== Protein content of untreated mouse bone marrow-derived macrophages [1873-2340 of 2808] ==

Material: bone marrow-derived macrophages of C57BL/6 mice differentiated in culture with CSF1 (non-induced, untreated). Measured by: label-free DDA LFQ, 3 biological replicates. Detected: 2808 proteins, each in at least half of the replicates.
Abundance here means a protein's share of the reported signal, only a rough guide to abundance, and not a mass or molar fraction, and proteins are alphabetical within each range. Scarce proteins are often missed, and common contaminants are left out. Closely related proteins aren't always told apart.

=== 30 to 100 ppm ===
gene,accession
Acadsb,Q9DBL1
Acp2,P24638
Actr10,Q9QZB7
Adam8,Q05910
Adrm1,Q9JKV1
Agfg1,Q8K2K6
Ano6,Q6P9J9
Arfgap2,Q99K28
Arfgef1,G3X9K3
Arhgef6,Q8K4I3
Arl3,Q9WUL7
Armc10,Q9D0L7
Arpc5l,Q9D898
Atp2a3,Q64518
Babam1,Q3UI43
Babam2,Q8K3W0
Ccar1,Q8CH18
Ccdc93,Q7TQK5
Cdk6,Q64261
Cfp,P11680
Chmp5,Q9D7S9
Clns1a,Q61189
Cluh,Q5SW19
Cnpy4,Q8BQ47
Commd1,Q8K4M5
Commd2,Q8BXC6
Commd8,Q9CZG3
Commd9,Q8K2Q0
Cops5,O35864
Cops6,O88545
Cpd,O89001
Cpt1a,P97742
Crk,Q64010
Csf1,P07141
Ctnna1,P26231
Dctn4,Q8CBY8
Dnajc9,Q91WN1
Dnmt3a,O88508
Dnph1,Q80VJ3
Dok2,O70469
Eef1e1,Q9D1M4
Elmo2,Q8BHL5
Elp1,Q7TT37
Eml2,Q7TNG5
Eppk1,Q8R0W0
Erbin,Q80TH2
Evl,P70429
Fam98b,Q80VD1
Fkbp5,Q64378
Flot1,O08917
Fndc3a,Q8BX90
Galm,Q8K157
Gfus,P23591
Gmppb,Q8BTZ7
Gmpr2,Q99L27
Golga3,P55937
Gtpbp4,Q99ME9
Gusb,P12265
Helb,Q6NVF4
Hint2,Q9D0S9
Hmga1,P17095
Hsbp1,Q9CQZ1
Htra2,Q9JIY5
Iah1,Q9DB29
Impdh1,P50096
Ipo4,Q8VI75
Itgal,P24063
Ivd,Q9JHI5
Kgd4,Q9CQX8
Kpna1,Q60960
Larp4b,Q6A0A2
Lima1,Q9ERG0
Ly86,O88188
Map2k3,O09110
Mcu,Q3UMR5
Morc3,F7BJB9
Mpdu1,Q9R0Q9
Mtnd5,P03921
Mydgf,Q9CPT4
Myh14,Q6URW6
Naa25,Q8BWZ3
Nae1,Q8VBW6
Ndufs4,Q9CXZ1
Ndufs5,Q99LY9
Ndufs6,P52503
Ndufs8,Q8K3J1
Nek7,Q9ES74
Nfkb1,P25799
Nifk,Q91VE6
Nit2,Q9JHW2
Nolc1,E9Q5C9
Nrbp1,Q99J45
Nup35,Q8R4R6
Nup50,Q9JIH2
Nup54,Q8BTS4
Ociad1,Q9CRD0
Oxr1,Q4KMM3
P2rx4,Q9JJX6
Pabpn1,Q8CCS6
Pacc1,Q9D771
Papss1,Q60967
Pdcl3,Q8BVF2
Pef1,Q8BFY6
Pelp1,Q9DBD5
Pfdn1,Q9CWM4
Pigk,Q9CXY9
Pik3r1,P26450
Pmpcb,Q9CXT8
Ppp1cc,P63087
Ppp1r21,Q3TDD9
Ppp2r5a,Q6PD03
Ppp6c,Q9CQR6
Prkaca,P05132
Prkag1,O54950
Prkar2a,P12367
Prmt5,Q8CIG8
Prpf31,Q8CCF0
Psmb5,O55234
Ptgr2,Q8VDQ1
Ptp4a2,O70274
Rab3gap1,Q80UJ7
Rab4b,Q91ZR1
Rab5a,Q9CQD1
Rap2a,Q80ZJ1
Rexo2,Q9D8S4
Rfc2,Q9WUK4
Rfc3,Q8R323
Rheb,Q921J2
Rpl34,Q9D1R9
Rwdd1,Q9CQK7
Safb,D3YXK2
Sart1,Q9Z315
Scly,Q9JLI6
Scyl1,Q9EQC5
Sdhc,Q9CZB0
Sec61b,Q9CQS8
Sf3b5,Q923D4
Sh3bp1,P55194
Smarcb1,Q9Z0H3
Smarce1,O54941
Sms,P97355
Snu13,Q9D0T1
Snx17,Q8BVL3
Snx27,Q3UHD6
Sp110,Q8BVK9
Specc1,Q5SXY1
Sptlc1,O35704
Stag2,O35638
Steap3,Q8CI59
Stim1,P70302
Stx4,P70452
Thumpd1,Q99J36
Tmem14c,Q9CQN6
Tmem33,Q9CR67
Tor3a,Q9ER38
Tor4a,Q8BH02
Tradd,Q3U0V2
Tram1,Q91V04
Tsg101,Q61187
Tubg1/Tubg2,P83887
Txndc12,Q9CQU0
Ube2g2,P60605
Uhrf1,Q8VDF2
Uqcr10,Q8R1I1
Vmp1,Q99KU0
Washc1,Q8VDD8
Wbp2,P97765
Wdfy2,Q8BUB4
Wdr18,Q4VBE8
Wdr91,Q7TMQ7
Ythdf3,Q8BYK6
Zc3hav1,Q3UPF5
Znf207,Q9JMD0
Zw10,O54692

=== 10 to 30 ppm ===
gene,accession
Aaas,P58742
Aak1,Q3UHJ0
Abhd14b,Q8VCR7
Acap2,Q6ZQK5
Add3,Q9QYB5
Adissp,Q9D1K7
Ago2,Q8CJG0
Alad,P10518
Ankrd17,Q99NH0
Ankrd44,B2RXR6
Ap3s1,Q9DCR2
Apobec1,P51908
Apoe,P08226
Apool,Q78IK4
Appl1,Q8K3H0
Appl2,Q8K3G9
Aqr,Q8CFQ3
Arhgap22,Q8BL80
Arhgap30,Q640N3
Arih1,Q9Z1K5
Arln,Q99M08
Atad1,Q9D5T0
Atad2,Q8CDM1
Atg3,Q9CPX6
Atg5,Q99J83
Atxn10,P28658
B4galt1,P15535
Bicd2,Q921C5
Birc5,O70201
Bphl,Q8R164
Brix1,Q9DCA5
Camk2g,Q923T9
Casp3,P70677
Cc2d1b,Q8BRN9
Cd200r1,Q9ES57
Cdk4,P30285
Cers5,Q9D6K9
Cert1,Q9EQG9
Cfdp1,O88271
Chchd4,Q8VEA4
Cherp,Q8CGZ0
Ciao1,Q99KN2
Cisd1,Q91WS0
Cisd2,Q9CQB5
Clasp2,Q8BRT1
Clcc1,Q99LI2
Clec12a,Q504P2
Cltb,Q6IRU5
Cnot1,Q6ZQ08
Cnp,P16330
Commd7,Q8BG94
Cops8,Q8VBV7
Csnk2a2,O54833
Cstf1,Q99LC2
Cstf2,Q8BIQ5
Cstf3,Q99LI7
Ctnnbl1,Q9CWL8
Ctps1,P70698
Cul2,Q9D4H8
Cul4b,A2A432
Cwc15,Q9JHS9
Cyp51a1,Q8K0C4
Cyria,Q8BHZ0
Dap3,Q9ER88
Ddx3y,Q62095
Dennd10,Q9D8N2
Denr,Q9CQJ6
Dera,Q91YP3
Dhrs7b,Q99J47
Diaph2,O70566
Dnaja3,Q99M87
Dnajb1,Q9QYJ3
Dnajb6,O54946
Dpf2,Q61103
Efr3a,Q8BG67
Ehbp1l1,Q99MS7
Eif4ebp1,Q60876
Elac2,Q80Y81
Emc2,Q9CRD2
Emc8,O70378
Ermp1,Q3UVK0
Ero1b,Q8R2E9
Etfdh,Q921G7
Exoc1,Q8R3S6
Exoc2,Q9D4H1
Exoc4,O35382
Exoc7,O35250
Fabp4,P04117
Faf1,P54731
Fam3c,Q91VU0
Fam50a/Fam50b,Q9WV03
Fam98a,Q3TJZ6
Fes,P16879
Fhod1,Q6P9Q4
Fip1l1,Q9D824
Fis1,Q9CQ92
Fnta,Q61239
Frmd8,Q3UFK8
Fxyd5,P97808
Galc,P54818
Galnt2,Q6PB93
Gamt,O35969
Gatad2b,Q8VHR5
Gda,Q9R111
Gga1,Q8R0H9
Gipc1,Q9Z0G0
Glyr1,Q922P9
Gmds,Q8K0C9
Gmppa,Q922H4
Gnl3,Q8CI11
Gosr2,O35166
Grsf1,Q8C5Q4
Gtf2b,P62915
Gtf2f1,Q3THK3
Hacd2,Q9D3B1
Heatr5a,Q5PRF0
Hgs,Q99LI8
Hsdl1,Q8BTX9
Ier3ip1,Q9CR20
Ifit3,Q64345
Igbp1,Q61249
Ilvbl,Q8BU33
Inpp1,P49442
Ints3,Q7TPD0
Irf3,P70671
Ist1,Q9CX00
Itga4,Q00651
Itgav,P43406
Kif11,Q6P9P6
Lacc1,Q8BZT9
Lactb2,Q99KR3
Lancl2,Q9JJK2
Ldah,Q8BVA5
Ldlrap1,Q8C142
Limd2,Q8BGB5
Lnpk,Q7TQ95
Lpp,Q8BFW7
Lrp1b,Q9JI18
Lrrc40,Q9CRC8
Lsm4,Q9QXA5
Man1a1,P45700
Manba,Q8K2I4
Map2k4,P47809
Map7d1,A2AJI0
Mdp1,Q9D967
Mesd,Q9ERE7
Mgat2,Q921V5
Mia2,Q91ZV0
Mical1,Q8VDP3
Micos13,Q8R404
Mindy1,Q76LS9
Mrpl40,Q9Z2Q5
Msh6,P54276
Msra,Q9D6Y7
Mtch1,Q791T5
Mtcl1,Q3UHU5
Mtmr6,Q8VE11
Mtnd4,P03911
Mtss1,Q8R1S4
Mtx1,P47802
Mvd,Q99JF5
Myh10,Q61879
Nadk,P58058
Nagpa,Q8BJ48
Napsa,O09043
Ndc1,Q8VCB1
Ndufa12,Q7TMF3
Ndufb3,Q9CQZ6
Ndufc2,Q9CQ54
Ninj1,O70131
Nubp1,Q9R060
Nudcd2,Q9CQ48
Nufip2,Q5F2E7
Nup214,Q80U93
Nup85,Q8R480
Nxf1,Q99JX7
Os9,Q8K2C7
Otud6b,Q8K2H2
P10404,P10404
Paip1,Q8VE62
Pak1ip1,Q9DCE5
Pcca,Q91ZA3
Pdcd11,Q6NS46
Pds5b,Q4VA53
Pgm2l1,Q8CAA7
Pgm3,Q9CYR6
Phf5a,P83870
Pi4k2a,Q2TBE6
Pip4p2,Q9CZX7
Plekha2,Q9ERS5
Plxna1,P70206
Pnkp,Q9JLV6
Pofut1,Q91ZW2
Poldip3,Q8BG81
Pole3,Q9JKP7
Polr2c,P97760
Polr2e,Q80UW8
Polr2g,P62488
Ppid,Q9CR16
Ppil1,Q9D0W5
Ppp1r2,Q9DCL8
Ppp4r1,Q8K2V1
Ppp4r3a,Q6P2K6
Ppt2,O35448
Prkar2b,P31324
Prpf3,Q922U1
Prpf4,Q9DAW6
Prpf6,Q91YR7
Psmg1,Q9JK23
Psph,Q99LS3
Pstpip1,P97814
Ptcd3,Q14C51
Ptpn18,Q61152
Ptpn23,Q6PB44
Ptpn7,Q8BUM3
Pura,P42669
Rab35,Q6PHN9
Rab3gap2,Q8BMG7
Rasa4,Q6PFQ7
Rassf2,Q8BMS9
Rbm17,Q8JZX4
Rcsd1,Q3UZA1
Retreg1,Q8VE91
Rftn1,Q6A0D4
Ripk3,Q9QZL0
Rnf114,Q9ET26
Rock1,P70335
Rpl29,P47915
Rpl35,Q6ZWV7
Rps29,P62274
Rrp12,Q6P5B0
S100a1,P56565
Sart3,Q9JLI8
Sec11c,Q9D8V7
Seh1l,Q8R2U0
Septin6,Q9R1T4
Sf3b6,P59708
Shc1,P98083
Slc12a7,Q9WVL3
Slc16a3,P57787
Slc35b1,P97858
Slc35f6,Q8VE96
Slc4a7,Q8BTY2
Slc9a9,Q8BZ00
Smpdl3b,P58242
Snrpb2,Q9CQI7
Snx30,Q8CE50
Spp1,P10923
Srp9,P49962
Srpk1,O70551
Srsf9,Q9D0B0
Stam2,O88811
Sting1,Q3TBT3
Stx5,Q8K1E0
Sub1,P11031
Supt6h,Q62383
Syne1,Q6ZWR6
Sypl1,O09117
Tbrg4,Q91YM4
Tcerg1,Q8CGF7
Tex10,Q3URQ0
Thoc2,B1AZI6
Tk1,P04184
Tmx2,Q9D710
Tnfrsf1b,P25119
Tollip,Q9QZ06
Tor1aip2,Q8BYU6
Tor1b,Q9ER41
Trappc11,B2RXC1
Trmt1l,A2RSY6
Trnt1,Q8K1J6
Tspo,P50637
Ube3a,O08759
Ube4b,Q9ES00
Ubtf,P25976
Ubxn4,Q8VCH8
Ufl1,Q8CCJ3
Uqcrb,Q9D855
Urod,P70697
Vcpip1,Q8CDG3
Vps18,Q8R307
Vps25,Q9CQ80
Vps26b,Q8C0E2
Vps52,Q8C754
Vps53,Q8CCB4
Vta1,Q9CR26
Wdr11,Q8K1X1
Wdr43,Q6ZQL4
Wdr81,Q5ND34
Xpo7,Q9EPK7
Ybx3,Q9JKB3
Ythdf2,Q91YT7
Zc3h15,Q3TIV5
Zc3h18,Q0P678